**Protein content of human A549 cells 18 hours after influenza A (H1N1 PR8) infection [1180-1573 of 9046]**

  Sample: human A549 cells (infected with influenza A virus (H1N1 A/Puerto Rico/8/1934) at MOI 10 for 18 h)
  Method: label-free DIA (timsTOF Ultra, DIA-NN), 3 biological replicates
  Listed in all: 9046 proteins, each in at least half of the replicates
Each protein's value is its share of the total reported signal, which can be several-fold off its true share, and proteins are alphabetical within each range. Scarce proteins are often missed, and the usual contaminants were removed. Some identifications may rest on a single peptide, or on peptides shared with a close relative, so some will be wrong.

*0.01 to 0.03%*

| gene name | description |
| --- | --- |
| AAMP | Angio-associated migratory cell protein |
| ABCB6 | ATP-binding cassette sub-family B member 6 |
| ABCD3 | ATP-binding cassette sub-family D member 3 |
| ABCF2 | ATP-binding cassette sub-family F member 2 |
| ACACA | Acetyl-CoA carboxylase 1 |
| ACADM | Medium-chain specific acyl-CoA dehydrogenase, mitochondrial |
| ACBD5 | Acyl-CoA-binding domain-containing protein 5 |
| ACIN1 | Apoptotic chromatin condensation inducer in the nucleus |
| ACOT13 | Acyl-coenzyme A thioesterase 13 |
| ACOT7 | Cytosolic acyl coenzyme A thioester hydrolase |
| ACOT9 | Acyl-coenzyme A thioesterase 9, mitochondrial |
| ACTBL2 | Beta-actin-like protein 2 |
| ADAM10 | Disintegrin and metalloproteinase domain-containing protein 10 |
| AHCYL1 | S-adenosylhomocysteine hydrolase-like protein 1 |
| AIP | AH receptor-interacting protein |
| AK1 | Adenylate kinase isoenzyme 1 |
| AKT1 | RAC-alpha serine/threonine-protein kinase |
| ALDH1B1 | Aldehyde dehydrogenase X, mitochondrial |
| AP2S1 | AP-2 complex subunit sigma |
| AP3M1 | AP-3 complex subunit mu-1 |
| APOO | MICOS complex subunit MIC26 |
| ARFGEF1 | Brefeldin A-inhibited guanine nucleotide-exchange protein 1 |
| ARGLU1 | Arginine and glutamate-rich protein 1 |
| ARL8B | ADP-ribosylation factor-like protein 8B |
| ARPC5 | Actin-related protein 2/3 complex subunit 5 |
| ASDURF | ASNSD1 upstream open reading frame protein |
| ASNS | Asparagine synthetase [glutamine-hydrolyzing] |
| ATL3 | Atlastin-3 |
| ATP6V0D1 | V-type proton ATPase subunit d 1 |
| ATP6V1C1 | V-type proton ATPase subunit C 1 |
| ATP6V1G1 | V-type proton ATPase subunit G 1 |
| BAG2 | BAG family molecular chaperone regulator 2 |
| BAG3 | BAG family molecular chaperone regulator 3 |
| BASP1 | Brain acid soluble protein 1 |
| BCCIP | BRCA2 and CDKN1A-interacting protein |
| BCLAF1 | Bcl-2-associated transcription factor 1 |
| BLVRA | Biliverdin reductase A |
| BSG | Basigin |
| BTF3 | Transcription factor BTF3 |
| BTF3L4 | Transcription factor BTF3 homolog 4 |
| CARM1 | Histone-arginine methyltransferase CARM1 |
| CBX1 | Chromobox protein homolog 1 |
| CBX3 | Chromobox protein homolog 3 |
| CBX5 | Chromobox protein homolog 5 |
| CCAR2 | Cell cycle and apoptosis regulator protein 2 |
| CCDC124 | Coiled-coil domain-containing protein 124 |
| CCDC47 | PAT complex subunit CCDC47 |
| CD151 | CD151 antigen |
| CDV3 | Protein CDV3 homolog |
| CHMP1A | Charged multivesicular body protein 1a |
| CHMP1B | Charged multivesicular body protein 1b |
| CHMP5 | Charged multivesicular body protein 5 |
| CHORDC1 | Cysteine and histidine-rich domain-containing protein 1 |
| CHP1 | Calcineurin B homologous protein 1 |
| CIAPIN1 | Anamorsin |
| CKAP5 | Cytoskeleton-associated protein 5 |
| CLIC4 | Chloride intracellular channel protein 4 |
| CLINT1 | Clathrin interactor 1 |
| CLPP | ATP-dependent Clp protease proteolytic subunit, mitochondrial |
| CLUH | Clustered mitochondria protein homolog |
| CMAS | N-acylneuraminate cytidylyltransferase |
| CMSS1 | Protein CMSS1 |
| COA6 | Cytochrome c oxidase assembly factor 6 homolog |
| COPG1 | Coatomer subunit gamma-1 |
| COPS2 | COP9 signalosome complex subunit 2 |
| COPS4 | COP9 signalosome complex subunit 4 |
| COPS5 | COP9 signalosome complex subunit 5 |
| CPOX | Oxygen-dependent coproporphyrinogen-III oxidase, mitochondrial |
| CPPED1 | Serine/threonine-protein phosphatase CPPED1 |
| CPS1 | Carbamoyl-phosphate synthase [ammonia], mitochondrial |
| CPT1A | Carnitine O-palmitoyltransferase 1, liver isoform |
| CRIP2 | Cysteine-rich protein 2 |
| CRLF3 | Cytokine receptor-like factor 3 |
| CSDE1 | Cold shock domain-containing protein E1 |
| CSK | Tyrosine-protein kinase CSK |
| CSTF3 | Cleavage stimulation factor subunit 3 |
| CYSTM1 | Cysteine-rich and transmembrane domain-containing protein 1 |
| DAD1 | Dolichyl-diphosphooligosaccharide--protein glycosyltransferase subunit DAD1 |
| DCTN1 | Dynactin subunit 1 |
| DDX18 | ATP-dependent RNA helicase DDX18 |
| DDX23 | Probable ATP-dependent RNA helicase DDX23 |
| DDX42 | ATP-dependent RNA helicase DDX42 |
| DDX47 | Probable ATP-dependent RNA helicase DDX47 |
| DDX49 | Probable ATP-dependent RNA helicase DDX49 |
| DDX6 | Probable ATP-dependent RNA helicase DDX6 |
| DHCR24 | Delta(24)-sterol reductase |
| DHCR7 | 7-dehydrocholesterol reductase |
| DHRS7 | Dehydrogenase/reductase SDR family member 7 |
| DHX30 | ATP-dependent RNA helicase DHX30 |
| DKC1 | H/ACA ribonucleoprotein complex subunit DKC1 |
| DLAT | Dihydrolipoyllysine-residue acetyltransferase component of pyruvate dehydrogenase complex, mitochondrial |
| DNAJA3 | DnaJ homolog subfamily A member 3, mitochondrial |
| DNAJB11 | DnaJ homolog subfamily B member 11 |
| DNAJC12 | DnaJ homolog subfamily C member 12 |
| DNM1L | Dynamin-1-like protein |
| DNM2 | Dynamin-2 |
| DPYSL3 | Dihydropyrimidinase-related protein 3 |
| DRG1 | Developmentally-regulated GTP-binding protein 1 |
| DTD1 | D-aminoacyl-tRNA deacylase 1 |
| DYNC1LI2 | Cytoplasmic dynein 1 light intermediate chain 2 |
| EBNA1BP2 | Probable rRNA-processing protein EBP2 |
| EGFR | Epidermal growth factor receptor |
| EIF2B1 | Translation initiation factor eIF2B subunit alpha |
| EIF3K | Eukaryotic translation initiation factor 3 subunit K |
| EIF4B | Eukaryotic translation initiation factor 4B |
| EMD | Emerin |
| ENO2 | Gamma-enolase |
| ENOPH1 | Enolase-phosphatase E1 |
| ENY2 | Transcription and mRNA export factor ENY2 |
| EPB41L1 | Band 4.1-like protein 1 |
| ERLIN2 | Erlin-2 |
| ESD | S-formylglutathione hydrolase |
| FAM107B | Protein FAM107B |
| FAM120A | Constitutive coactivator of PPAR-gamma-like protein 1 |
| FAM186B | Protein FAM186B |
| FAM3C | Protein FAM3C |
| FAM98A | Protein FAM98A |
| FAM98B | Protein FAM98B |
| FLII | Protein flightless-1 homolog |
| FLOT1 | Flotillin-1 |
| FLOT2 | Flotillin-2 |
| FNBP4 | Formin-binding protein 4 |
| FTH1 | Ferritin heavy chain |
| FTSJ3 | pre-rRNA 2'-O-ribose RNA methyltransferase FTSJ3 |
| FUBP3 | Far upstream element-binding protein 3 |
| GABARAP | Gamma-aminobutyric acid receptor-associated protein |
| GALK1 | Galactokinase |
| GALNT2 | Polypeptide N-acetylgalactosaminyltransferase 2 |
| GAR1 | H/ACA ribonucleoprotein complex subunit 1 |
| GBE1 | 1,4-alpha-glucan-branching enzyme |
| GBP1 | Guanylate-binding protein 1 |
| GEMIN5 | Gem-associated protein 5 |
| GFM1 | Elongation factor G, mitochondrial |
| GGH | Gamma-glutamyl hydrolase |
| GHITM | Growth hormone-inducible transmembrane protein |
| GLB1 | Beta-galactosidase |
| GNA13 | Guanine nucleotide-binding protein subunit alpha-13 |
| GNAI1 | Guanine nucleotide-binding protein G(i) subunit alpha-1 |
| GNAI2 | Guanine nucleotide-binding protein G(i) subunit alpha-2 |
| GNPNAT1 | Glucosamine 6-phosphate N-acetyltransferase |
| GORASP2 | Golgi reassembly-stacking protein 2 |
| GOSR1 | Golgi SNAP receptor complex member 1 |
| GPD2 | Glycerol-3-phosphate dehydrogenase, mitochondrial |
| GPS1 | COP9 signalosome complex subunit 1 |
| GPX1 | Glutathione peroxidase 1 |
| GPX2 | Glutathione peroxidase 2 |
| GRB2 | Growth factor receptor-bound protein 2 |
| GSTK1 | Glutathione S-transferase kappa 1 |
| GTF3C5 | General transcription factor 3C polypeptide 5 |
| HAT1 | Histone acetyltransferase type B catalytic subunit |
| HCCS | Holocytochrome c-type synthase |
| HEXA | Beta-hexosaminidase subunit alpha |
| HEXIM1 | Protein HEXIM1 |
| HK1 | Hexokinase-1 |
| HKDC1 | Hexokinase HKDC1 |
| HLA-C | HLA class I histocompatibility antigen, C alpha chain |
| HPCAL1 | Hippocalcin-like protein 1 |
| HSD17B12 | Very-long-chain 3-oxoacyl-CoA reductase |
| HSPA14 | Heat shock 70 kDa protein 14 |
| IDH2 | Isocitrate dehydrogenase [NADP], mitochondrial |
| IDH3G | Isocitrate dehydrogenase [NAD] subunit gamma, mitochondrial |
| IGF2BP3 | Insulin-like growth factor 2 mRNA-binding protein 3 |
| IKBIP | Inhibitor of nuclear factor kappa-B kinase-interacting protein |
| ILK | Scaffold protein ILK |
| IPO4 | Importin-4 |
| IPO7 | Importin-7 |
| ITGA3 | Integrin alpha-3 |
| JMJD6 | Bifunctional arginine demethylase and lysyl-hydroxylase JMJD6 |
| KGD4 | Alpha-ketoglutarate dehydrogenase component 4 |
| KHDRBS1 | KH domain-containing, RNA-binding, signal transduction-associated protein 1 |
| KLC1 | Kinesin light chain 1 |
| KLC4 | Kinesin light chain 4 |
| KPNA2 | Importin subunit alpha-1 |
| KPNA4 | Importin subunit alpha-3 |
| KRAS | GTPase KRas |
| LARP1 | La-related protein 1 |
| LBR | Delta(14)-sterol reductase LBR |
| LGALS8 | Galectin-8 |
| LIMS1 | LIM and senescent cell antigen-like-containing domain protein 1 |
| LONP1 | Lon protease homolog, mitochondrial |
| LPP | Lipoma-preferred partner |
| LRRC47 | Leucine-rich repeat-containing protein 47 |
| LSM12 | Protein LSM12 |
| LSM2 | U6 snRNA-associated Sm-like protein LSm2 |
| LSM4 | U6 snRNA-associated Sm-like protein LSm4 |
| LSM6 | U6 snRNA-associated Sm-like protein LSm6 |
| LYN | Tyrosine-protein kinase Lyn |
| MAGOHB | Protein mago nashi homolog 2 |
| MAGT1 | Dolichyl-diphosphooligosaccharide--protein glycosyltransferase subunit MAGT1 |
| MAP2K1 | Dual specificity mitogen-activated protein kinase kinase 1 |
| MAP2K6 | Dual specificity mitogen-activated protein kinase kinase 6 |
| MARCKS | Myristoylated alanine-rich C-kinase substrate |
| MCCC2 | Methylcrotonoyl-CoA carboxylase beta chain, mitochondrial |
| MCM2 | DNA replication licensing factor MCM2 |
| MCM3 | DNA replication licensing factor MCM3 |
| MCM5 | DNA replication licensing factor MCM5 |
| MCM7 | DNA replication licensing factor MCM7 |
| MCU | Calcium uniporter protein, mitochondrial |
| ME2 | NAD-dependent malic enzyme, mitochondrial |
| MET | Hepatocyte growth factor receptor |
| METAP2 | Methionine aminopeptidase 2 |
| MIOS | GATOR2 complex protein MIOS |
| MOB1A | MOB kinase activator 1A |
| MOB4 | MOB-like protein phocein |
| MRPL15 | Large ribosomal subunit protein uL15m |
| MRPL19 | Large ribosomal subunit protein bL19m |
| MRPL22 | Large ribosomal subunit protein uL22m |
| MRPL24 | Large ribosomal subunit protein uL24m |
| MRPL40 | Large ribosomal subunit protein mL40 |
| MRPL43 | Large ribosomal subunit protein mL43 |
| MRPL44 | Large ribosomal subunit protein mL44 |
| MRPS22 | Small ribosomal subunit protein mS22 |
| MSH2 | DNA mismatch repair protein Msh2 |
| MSH6 | DNA mismatch repair protein Msh6 |
| MTA2 | Metastasis-associated protein MTA2 |
| MTDH | Protein LYRIC |
| MTHFD1L | Monofunctional C1-tetrahydrofolate synthase, mitochondrial |
| MTREX | Exosome RNA helicase MTR4 |
| MTUS1 | Microtubule-associated tumor suppressor 1 |
| MYBBP1A | Myb-binding protein 1A |
| MYDGF | Myeloid-derived growth factor |
| MYO1E | Unconventional myosin-Ie |
| NCBP1 | Nuclear cap-binding protein subunit 1 |
| NCBP2 | Nuclear cap-binding protein subunit 2 |
| NDUFA12 | NADH dehydrogenase [ubiquinone] 1 alpha subcomplex subunit 12 |
| NDUFA5 | NADH dehydrogenase [ubiquinone] 1 alpha subcomplex subunit 5 |
| NDUFB7 | NADH dehydrogenase [ubiquinone] 1 beta subcomplex subunit 7 |
| NDUFB8 | NADH dehydrogenase [ubiquinone] 1 beta subcomplex subunit 8, mitochondrial |
| NDUFB9 | NADH dehydrogenase [ubiquinone] 1 beta subcomplex subunit 9 |
| NDUFS5 | NADH dehydrogenase [ubiquinone] iron-sulfur protein 5 |
| NDUFV2 | NADH dehydrogenase [ubiquinone] flavoprotein 2, mitochondrial |
| NIPSNAP2 | Protein NipSnap homolog 2 |
| NIT1 | Deaminated glutathione amidase |
| NIT2 | Omega-amidase NIT2 |
| NLE1 | Notchless protein homolog 1 |
| NLRP2 | NACHT, LRR and PYD domains-containing protein 2 |
| NOC3L | Nucleolar complex protein 3 homolog |
| NOLC1 | Nucleolar and coiled-body phosphoprotein 1 |
| NOP56 | Nucleolar protein 56 |
| NPC2 | NPC intracellular cholesterol transporter 2 |
| NPLOC4 | Nuclear protein localization protein 4 homolog |
| NUCB1 | Nucleobindin-1 |
| NUMA1 | Nuclear mitotic apparatus protein 1 |
| NUP205 | Nuclear pore complex protein Nup205 |
| NUP98 | Nuclear pore complex protein Nup98-Nup96 |
| OAT | Ornithine aminotransferase, mitochondrial |
| OGDH | 2-oxoglutarate dehydrogenase complex component E1 |
| OSBP | Oxysterol-binding protein 1 |
| OSBPL11 | Oxysterol-binding protein-related protein 11 |
| OXSR1 | Serine/threonine-protein kinase OSR1 |
| PABPN1 | Polyadenylate-binding protein 2 |
| PAIP1 | Polyadenylate-binding protein-interacting protein 1 |
| PAK2 | Serine/threonine-protein kinase PAK 2 |
| PAK4 | Serine/threonine-protein kinase PAK 4 |
| PARP4 | Protein mono-ADP-ribosyltransferase PARP4 |
| PDCD10 | Programmed cell death protein 10 |
| PDHX | Pyruvate dehydrogenase protein X component, mitochondrial |
| PES1 | Pescadillo homolog |
| PFDN5 | Prefoldin subunit 5 |
| PHF5A | PHD finger-like domain-containing protein 5A |
| PIP4K2C | Phosphatidylinositol 5-phosphate 4-kinase type-2 gamma |
| PITRM1 | Presequence protease, mitochondrial |
| PLAA | Phospholipase A-2-activating protein |
| PLD3 | 5'-3' exonuclease PLD3 |
| PLIN2 | Perilipin-2 |
| PLIN3 | Perilipin-3 |
| PLPBP | Pyridoxal phosphate homeostasis protein |
| PLS1 | Plastin-1 |
| PMPCA | Mitochondrial-processing peptidase subunit alpha |
| PNMA2 | Paraneoplastic antigen Ma2 |
| PNPT1 | Polyribonucleotide nucleotidyltransferase 1, mitochondrial |
| POLR2E | DNA-directed RNA polymerases I, II, and III subunit RPABC1 |
| POLR3A | DNA-directed RNA polymerase III subunit RPC1 |
| PPCS | Phosphopantothenate--cysteine ligase |
| PPME1 | Protein phosphatase methylesterase 1 |
| PPP1R12A | Protein phosphatase 1 regulatory subunit 12A |
| PPP1R21 | Protein phosphatase 1 regulatory subunit 21 |
| PPP3CA | Protein phosphatase 3 catalytic subunit alpha |
| PRAF2 | PRA1 family protein 2 |
| PRCP | Lysosomal Pro-X carboxypeptidase |
| PRXL2A | Peroxiredoxin-like 2A |
| PSMB8 | Proteasome subunit beta type-8 |
| PSMD10 | 26S proteasome non-ATPase regulatory subunit 10 |
| PTPN11 | Tyrosine-protein phosphatase non-receptor type 11 |
| PYGL | Glycogen phosphorylase, liver form |
| QDPR | Dihydropteridine reductase |
| QNG1 | Queuosine 5'-phosphate N-glycosylase/hydrolase |
| RAB13 | Ras-related protein Rab-13 |
| RAB18 | Ras-related protein Rab-18 |
| RAB27B | Ras-related protein Rab-27B |
| RAD23A | UV excision repair protein RAD23 homolog A |
| RALB | Ras-related protein Ral-B |
| RAPH1 | Ras-associated and pleckstrin homology domains-containing protein 1 |
| RBM12 | RNA-binding protein 12 |
| RBM4 | RNA-binding protein 4 |
| RCN2 | Reticulocalbin-2 |
| RGPD4 | RanBP2-like and GRIP domain-containing protein 4 |
| RHEB | GTP-binding protein Rheb |
| RIGI | Antiviral innate immune response receptor RIG-I |
| RIPK1 | Receptor-interacting serine/threonine-protein kinase 1 |
| RPF2 | Ribosome production factor 2 homolog |
| RPL9 | Large ribosomal subunit protein uL6 |
| RPS26 | Small ribosomal subunit protein eS26 |
| RPS6KA3 | Ribosomal protein S6 kinase alpha-3 |
| RPUSD3 | Mitochondrial mRNA pseudouridine synthase RPUSD3 |
| RRP1 | Ribosomal RNA processing protein 1 homolog A |
| SAMHD1 | Deoxynucleoside triphosphate triphosphohydrolase SAMHD1 |
| SAMM50 | Sorting and assembly machinery component 50 homolog |
| SAR1B | Small COPII coat GTPase SAR1B |
| SAV1 | Protein salvador homolog 1 |
| SBDS | Ribosome maturation protein SBDS |
| SCRN1 | Secernin-1 |
| SEC24C | Protein transport protein Sec24C |
| SEC31A | Protein transport protein Sec31A |
| SEC62 | Translocation protein SEC62 |
| SEPTIN11 | Septin-11 |
| SERPINB9 | Serpin B9 |
| SF1 | Splicing factor 1 |
| SKIC8 | Superkiller complex protein 8 |
| SLC12A2 | Solute carrier family 12 member 2 |
| SLC1A5 | Neutral amino acid transporter B(0) |
| SLC25A1 | Tricarboxylate transport protein, mitochondrial |
| SLC25A24 | Mitochondrial adenyl nucleotide antiporter SLC25A24 |
| SLC25A6 | ADP/ATP translocase 3 |
| SLC27A2 | Long-chain fatty acid transport protein 2 |
| SMARCA5 | SWI/SNF-related matrix-associated actin-dependent regulator of chromatin subfamily A member 5 |
| SMARCC2 | SWI/SNF complex subunit SMARCC2 |
| SMC2 | Structural maintenance of chromosomes protein 2 |
| SMS | Spermine synthase |
| SNRNP200 | U5 small nuclear ribonucleoprotein 200 kDa helicase |
| SNRNP40 | U5 small nuclear ribonucleoprotein 40 kDa protein |
| SNX1 | Sorting nexin-1 |
| SNX12 | Sorting nexin-12 |
| SNX3 | Sorting nexin-3 |
| SORD | Sorbitol dehydrogenase |
| SRP54 | Signal recognition particle subunit SRP54 |
| SRP68 | Signal recognition particle subunit SRP68 |
| SRP72 | Signal recognition particle subunit SRP72 |
| SRPRB | Signal recognition particle receptor subunit beta |
| SRSF10 | Serine/arginine-rich splicing factor 10 |
| SRSF4 | Serine/arginine-rich splicing factor 4 |
| STAG2 | Cohesin subunit SA-2 |
| STAU1 | Double-stranded RNA-binding protein Staufen homolog 1 |
| SUCLA2 | Succinate--CoA ligase [ADP-forming] subunit beta, mitochondrial |
| SULT1A3/SULT1A4 | Sulfotransferase 1A3 |
| SUPT5H | Transcription elongation factor SPT5 |
| SURF4 | Surfeit locus protein 4 |
| TATDN1 | Deoxyribonuclease TATDN1 |
| TBCE | Tubulin-specific chaperone E |
| TCOF1 | Treacle protein |
| TES | Testin |
| TEX10 | Testis-expressed protein 10 |
| THOC1 | THO complex subunit 1 |
| THRAP3 | Thyroid hormone receptor-associated protein 3 |
| TIAL1 | Nucleolysin TIAR |
| TIGAR | Fructose-2,6-bisphosphatase TIGAR |
| TIMM23 | Mitochondrial import inner membrane translocase subunit Tim23 |
| TIMM44 | Mitochondrial import inner membrane translocase subunit TIM44 |
| TKFC | Triokinase/FMN cyclase |
| TM9SF3 | Transmembrane 9 superfamily member 3 |
| TM9SF4 | Transmembrane 9 superfamily member 4 |
| TMEM109 | Voltage-gated monoatomic cation channel TMEM109 |
| TMEM123 | Porimin |
| TPP1 | Tripeptidyl-peptidase 1 |
| TPR | Nucleoprotein TPR |
| TRA2A | Transformer-2 protein homolog alpha |
| TRAPPC3 | Trafficking protein particle complex subunit 3 |
| TRIM21 | E3 ubiquitin-protein ligase TRIM21 |
| TRIP12 | E3 ubiquitin-protein ligase TRIP12 |
| TRMT10C | tRNA methyltransferase 10 homolog C |
| TRMT112 | Multifunctional methyltransferase subunit TRM112-like protein |
| TSPAN3 | Tetraspanin-3 |
| TSPAN6 | Tetraspanin-6 |
| TUBB2A | Tubulin beta-2A chain |
| UBA3 | NEDD8-activating enzyme E1 catalytic subunit |
| UBA6 | Ubiquitin-like modifier-activating enzyme 6 |
| UBFD1 | Ubiquitin domain-containing protein UBFD1 |
| UBXN1 | UBX domain-containing protein 1 |
| UCHL3 | Ubiquitin carboxyl-terminal hydrolase isozyme L3 |
| UFM1 | Ubiquitin-fold modifier 1 |
| UMPS | Uridine 5'-monophosphate synthase |
| UNC45A | Protein unc-45 homolog A |
| UPF1 | Regulator of nonsense transcripts 1 |
| UQCR10 | Cytochrome b-c1 complex subunit 9 |
| USO1 | General vesicular transport factor p115 |
| USP10 | Ubiquitin carboxyl-terminal hydrolase 10 |
| USP7 | Ubiquitin carboxyl-terminal hydrolase 7 |
| USP9X | Ubiquitin carboxyl-terminal hydrolase 9X |
| VAMP7 | Vesicle-associated membrane protein 7 |
| VDAC3 | Non-selective voltage-gated ion channel VDAC3 |
| WDR77 | Methylosome protein WDR77 |
| WDR82 | WD repeat-containing protein 82 |
| XPO7 | Exportin-7 |
| ZNF592 | Zinc finger protein 592 |